## Eif6 (Eukaryotic translation initiation factor 6) in Mus musculus [O55135] (entries 1 to 231 of 463)

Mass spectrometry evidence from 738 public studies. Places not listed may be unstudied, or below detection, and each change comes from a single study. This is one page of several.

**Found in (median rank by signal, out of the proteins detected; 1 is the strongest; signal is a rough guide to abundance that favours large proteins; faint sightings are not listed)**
BMA3.1A7 cells | #180 of 5500 (1 study)
small cell lung cancer cells | #200 of 5700 (1 study)
J774A.1 cells | #230 of 5900 (1 study)
lung adenocarcinoma cells | #240 of 5500 (1 study)
Pfa1 cells | #230 of 4100 (1 study)
Hoxb8 progenitor cells | #260 of 4800 (1 study)
iKras PDAC cells | #270 of 5100 (1 study)
Hepa 1-6 cells | #300 of 6100 (2 studies, 220 to 370)
renal proximal tubule cells | #170 of 2000 (1 study)
paw skin | #370 of 6900 (2 studies, 330 to 400)
mIMCD-3 cells | #330 of 5100 (2 studies, 160 to 500)
BV-2 cells | #370 of 6000 (5 studies, 280 to 690)
MEF cells | #340 of 5100 (1 study)
Neuro-2a cells | #370 of 5200 (4 studies, 290 to 820)
small intestine | #380 of 5200 (3 studies, 370 to 420)
C2C12 cells | #440 of 6100 (2 studies, 420 to 460)
immortalized bone marrow-derived macrophages | #390 of 4400 (5 studies, 210 to 630)
pancreatic cancer cells | #500 of 7100 (1 study)
germinal vesicle oocytes | #370 of 3800 (2 studies, 230 to 510)
spinal cord macrophages | #550 of 8400 (1 study)
tenocytes | #500 of 6200 (1 study)
large intestine | #550 of 7300 (1 study)
cancer-associated fibroblasts | #510 of 5500 (1 study)
blastocyst | #460 of 4200 (5 studies, 180 to 630)
saliva | #380 of 2700 (1 study)
CD8+ T cells | #590 of 6500 (15 studies, middle half 440 to 650)
hematopoietic progenitor cells | #600 of 6600 (1 study)
Paneth cells | #510 of 4600 (1 study)
neuroblastoma tumor | #700 of 8200 (2 studies, 400 to 1000)
kidney medullary cells | #500 of 4200 (1 study)
IMG microglial cells | #690 of 7700 (2 studies, 600 to 780)
CD4+ T cells | #640 of 6600 (8 studies, middle half 460 to 1200)
late 2-cell embryo | #570 of 5200 (2 studies, 400 to 750)
late 1-cell embryo | #570 of 5200 (2 studies, 400 to 750)
CGR8 cells | #620 of 6000 (1 study)
Paneth cells (Mus musculus with Salmonella enterica) | #540 of 4600 (1 study)
intestinal epithelial cells | #680 of 7300 (1 study)
AML12 cells | #510 of 4100 (3 studies, 240 to 690)
activated B cells | #710 of 7800 (2 studies, 590 to 820)
cytotoxic T cells | #670 of 6600 (5 studies, 400 to 960)
abscess interface (Mus musculus with Staphylococcus aureus) | #390 of 2200 (1 study)
spleen T cells | #480 of 3300 (1 study)
spermatocytes | #700 of 7000 (1 study)
LM3 cells | #640 of 5800 (1 study)
embryonic fibroblasts | #600 of 4800 (26 studies, middle half 440 to 940)
Hoxb8-derived neutrophils | #540 of 3900 (1 study)
mammary tumor cells | #450 of 2800 (2 studies, 87 to 820)
retinal progenitor cells | #600 of 4700 (1 study)
Th17 cells | #500 of 3100 (1 study)
C2C12 myoblasts | #370 of 1700 (1 study)
γδT17 cells | #700 of 6100 (1 study)
nucleus pulposus | #590 of 4300 (1 study)
osteoclasts | #530 of 3400 (1 study)
E0771 cells | #700 of 6000 (1 study)
small intestine epithelium | #590 of 4200 (2 studies, 410 to 780)
gastruloids | #650 of 5000 (1 study)
Ba/F3 cells | #650 of 4900 (3 studies, 420 to 930)
bone marrow inflammatory monocytes | #760 of 6700 (1 study)
pre-B cells | #520 of 3000 (2 studies, 410 to 630)
jejunum | #640 of 4500 (4 studies, 260 to 760)
splenic red pulp macrophages | #770 of 6400 (1 study)
intestinal organoids | #650 of 4600 (3 studies, 630 to 720)
embryo | #710 of 5400 (2 studies, 560 to 860)
kidney abscess (Mus musculus with Staphylococcus aureus) | #440 of 2100 (1 study)
8-cell embryo | #470 of 2400 (3 studies, 330 to 550)
kidney cortex | #420 of 1800 (1 study)
NCU10K cells | #600 of 3600 (1 study)
Renca cells | #300 of 920 (1 study)
MPC3 cells | #510 of 2500 (1 study)
MutuDC cells | #810 of 6400 (1 study)
cardiac outflow tract | #800 of 6200 (1 study)
hepatoma cells | #950 of 8600 (1 study)
RIL-175 cells | #450 of 1900 (1 study)
stomach | #910 of 7700 (3 studies, 850 to 940)
primary hepatocytes | #740 of 4900 (2 studies, 450 to 1000)
RAW264.7 cells | #650 of 3800 (6 studies, 300 to 1700)
oocytes | #630 of 3600 (5 studies, 440 to 750)
peritoneal macrophages | #870 of 6800 (1 study)
blood progenitor cells | #980 of 8300 (1 study)
MII oocytes | #780 of 5200 (3 studies, 410 to 790)
cecal submucosal edema | #500 of 2100 (1 study)
thymus | #980 of 7800 (3 studies, 660 to 1200)
cultured microglia | #930 of 7000 (1 study)
calvarial osteoblasts | #780 of 4800 (1 study)
morula | #550 of 2400 (4 studies, 270 to 740)
metaphase II oocytes | #460 of 1600 (1 study)
C2C12 myotubes | #690 of 3700 (4 studies, 420 to 1800)
embryonic stem cells | #800 of 4900 (26 studies, middle half 560 to 1000)
gonadal adipose tissue | #910 of 6400 (1 study)
head | #860 of 5800 (1 study)
bEnd.3 cells | #830 of 5300 (2 studies, 770 to 900)
neural stem cells | #730 of 4000 (3 studies, 360 to 1200)
immortalized macrophages | #680 of 3400 (2 studies, 660 to 700)
fetal liver HSPCs | #710 of 3800 (1 study)
lung tumor-derived cells | #510 of 1800 (1 study)
activated splenocytes | #850 of 5000 (1 study)
AML cells | #900 of 5600 (1 study)
MIN6 cells | #920 of 5600 (2 studies, 700 to 1100)
midbrain | #870 of 5100 (1 study)
macrophages | #910 of 5500 (2 studies, 760 to 1000)
T-cell blasts | #800 of 4100 (1 study)
colonic mucus | #490 of 1500 (1 study)
colon | #730 of 3300 (12 studies, middle half 530 to 920)
ileum | #790 of 3800 (2 studies, 450 to 1100)
spleen | #1000 of 6100 (13 studies, middle half 740 to 1500)
marginal zone B cells | #900 of 4900 (1 study)
splenic marginal zone B cells | #910 of 4900 (1 study)
round spermatids | #1000 of 6100 (2 studies, 990 to 1000)
Th2 cells | #1100 of 7200 (2 studies, 640 to 1600)
Pfa1 embryonic fibroblasts | #570 of 1900 (1 study)
NIH-3T3 cells | #890 of 4600 (8 studies, middle half 540 to 1200)
primary myoblasts | #940 of 5000 (2 studies, 920 to 950)
cecum | #860 of 4200 (1 study)
microglia | #970 of 5200 (9 studies, middle half 850 to 1600)
intestine | #1000 of 6000 (4 studies, 600 to 1700)
pancreatic cancer organoids | #960 of 5100 (1 study)
cortical cultures (Mus musculus with Human alphaherpesvirus 1) | #880 of 4100 (1 study)
tear fluid | #500 of 1300 (2 studies, 480 to 530)
LSK hematopoietic stem and progenitor cells | #540 of 1500 (1 study)
embryonic cerebral cortex | #1100 of 6200 (2 studies, 1000 to 1200)
preCFU-E bone marrow progenitors | #940 of 4400 (1 study)
4-cell embryo | #580 of 1700 (4 studies, 310 to 670)
B16-F10 cells | #1200 of 7400 (1 study)
2-cell embryo | #620 of 1800 (2 studies, 610 to 630)
subcutaneous adipose tissue | #1100 of 6200 (2 studies, 790 to 1500)
distal colon | #1100 of 6000 (1 study)
activated CD4+ T cells | #1000 of 4600 (2 studies, 730 to 1300)
posterior presomitic mesoderm | #1300 of 7400 (1 study)
1-cell embryo | #670 of 2000 (2 studies, 600 to 740)
testis | #1100 of 5500 (8 studies, middle half 770 to 1200)
subcutaneous white adipose tissue | #1200 of 6100 (3 studies, 930 to 1700)
pericytes | #1100 of 5000 (1 study)
natural killer cells | #1000 of 4600 (2 studies, 550 to 1500)
RAW264.7 cells (Mus musculus with Streptococcus suis) | #810 of 2800 (1 study)
anterior presomitic mesoderm | #1300 of 7500 (1 study)
naive CD8+ T cells | #1100 of 4700 (2 studies, 590 to 1600)
proximal colon | #1200 of 5900 (1 study)
activated T cells | #750 of 2300 (1 study)
neocortex | #1100 of 5100 (1 study)
forepaw | #930 of 3500 (1 study)
bone marrow monocytes | #1000 of 4100 (1 study)
adipose tissue | #1300 of 6500 (1 study)
bone marrow-derived macrophages | #950 of 3600 (13 studies, middle half 780 to 1200)
visceral adipose tissue | #1300 of 6300 (2 studies, 1100 to 1500)
inhibitory forebrain neurons | #980 of 3800 (1 study)
back skin | #960 of 3600 (1 study)
lung fibroblasts | #1400 of 7100 (1 study)
cortical neurons (Mus musculus with West Nile virus) | #1100 of 4800 (1 study)
urine | #600 of 1300 (2 studies, 390 to 810)
lineage-negative bone marrow cells | #1100 of 4000 (1 study)
colon enterocytes | #640 of 1500 (1 study)
leukemia stem cells | #1300 of 6100 (2 studies, 1200 to 1400)
bone marrow pro/pre-B cells | #1100 of 4200 (1 study)
cortical cultures | #1100 of 4200 (1 study)
CT26 cells | #780 of 2100 (1 study)
fibroblasts | #1400 of 6400 (2 studies, 500 to 2200)
ML-1 cells | #1400 of 7000 (1 study)
colon secretory progenitor cells | #570 of 1100 (1 study)
spermatogonia | #1300 of 5900 (2 studies, 760 to 1900)
pancreas | #1400 of 7000 (3 studies, 980 to 1500)
Hoxb8-derived macrophages | #1200 of 5100 (2 studies, 780 to 1700)
induced regulatory T cells | #1100 of 3800 (1 study)
spleen B cells | #1300 of 5900 (2 studies, 1200 to 1500)
bone marrow | #900 of 2600 (5 studies, 510 to 1400)
liver | #1200 of 4800 (89 studies, middle half 980 to 1600)
TtT/GF cells | #790 of 2000 (1 study)
splenic CD4+ T cells | #730 of 1700 (1 study)
pancreatic islets | #1400 of 5700 (6 studies, 930 to 2900)
dorsal root ganglion | #1600 of 7900 (3 studies, 1400 to 2100)
muscle satellite cells | #930 of 2700 (1 study)
forebrain excitatory neurons | #1200 of 4700 (1 study)
colon absorptive progenitor cells | #730 of 1600 (1 study)
3T3-L1 adipocytes | #990 of 3000 (1 study)
cortical thymic epithelial cells | #980 of 2900 (1 study)
neural progenitor cells | #880 of 2400 (3 studies, 710 to 1500)
somites | #1600 of 7500 (1 study)
aorta | #1200 of 4400 (3 studies, 1100 to 1400)
glomerulus | #1300 of 5100 (4 studies, 930 to 1600)
CLU177 cells | #1200 of 4100 (1 study)
colon crypt stem cells | #740 of 1600 (1 study)
mast cells | #1500 of 6600 (1 study)
naive CD4+ T cells | #1100 of 3800 (3 studies, 900 to 2000)
alveolar macrophages | #1200 of 4000 (1 study)
cornea | #630 of 1100 (1 study)
intestinal crypts | #1200 of 3800 (2 studies, 650 to 1700)
GT1-7 cells | #1100 of 3700 (1 study)
lung | #1400 of 5700 (19 studies, middle half 1300 to 1900)
soleus muscle | #1300 of 4500 (6 studies, 430 to 1800)
cochlea | #680 of 1300 (1 study)
pluripotent stem cells | #1600 of 7000 (1 study)
T cells | #1400 of 5100 (4 studies, 760 to 2300)
Y1 cells | #1100 of 3400 (1 study)
bone marrow stromal cells | #560 of 800 (1 study)
reprogrammed hepatocytes | #1200 of 3800 (1 study)
lymph node fibroblastic reticular cells | #1000 of 2800 (1 study)
bone marrow-derived macrophages (Mus musculus with Mycobacterium avium) | #920 of 2100 (1 study)
sciatic nerve | #1500 of 5500 (6 studies, 1100 to 1500)
monocytic MDSCs | #860 of 1900 (1 study)
preMegE bone marrow progenitors | #1300 of 4200 (1 study)
pancreatic epithelial cells | #1500 of 5400 (1 study)
Hoxb8-FL cells | #1000 of 2600 (1 study)
thoracic aorta | #1800 of 7900 (1 study)
kidney | #1500 of 5200 (24 studies, middle half 1300 to 1900)
kidney (Mus musculus with Mouse kidney parvovirus) | #930 of 2100 (1 study)
EpH4 cells | #870 of 1800 (1 study)
bone marrow-derived dendritic cells | #1100 of 2900 (2 studies, 840 to 1400)
skin | #1100 of 2600 (4 studies, 400 to 1900)
hepatocytes | #1500 of 5300 (4 studies, 1200 to 2500)
epididymal white adipose tissue | #1400 of 4800 (5 studies, 1100 to 2900)
peritoneal exudate cells | #1400 of 4700 (1 study)
tibialis anterior muscle | #1200 of 3000 (1 study)
spinal cord neural stem cells | #1600 of 5400 (1 study)
ovary | #1800 of 6900 (2 studies, 780 to 2800)
ileum (Mus musculus with Schistosoma mansoni) | #710 of 1100 (1 study)
mini-oocytes | #1700 of 6000 (1 study)
skin fibroblasts | #1600 of 5400 (1 study)
colon epithelial cells | #1700 of 5800 (4 studies, 380 to 2400)
tail tendon | #1100 of 2300 (1 study)
gastrocnemius muscle | #1400 of 3800 (4 studies, 490 to 2100)
skeletal muscle | #1300 of 3600 (9 studies, middle half 1300 to 1400)
B cells | #1700 of 6000 (3 studies, 1400 to 1900)
triceps brachii muscle | #1000 of 2000 (1 study)
retina | #1500 of 4500 (10 studies, middle half 1300 to 1900)
liver-recruited macrophages | #1500 of 4600 (1 study)
rectus femoris muscle | #1200 of 2700 (1 study)
lung neutrophils | #1400 of 4000 (2 studies, 800 to 2000)
oocytes and preimplantation embryos | #1200 of 2600 (1 study)
muscle stem cells | #1700 of 5900 (2 studies, 980 to 2500)
reticulocytes | #1000 of 2000 (1 study)
bone marrow-derived dendritic cells (Mus musculus with Murine coronavirus) | #1200 of 2600 (1 study)
astrocytes | #1900 of 6800 (2 studies)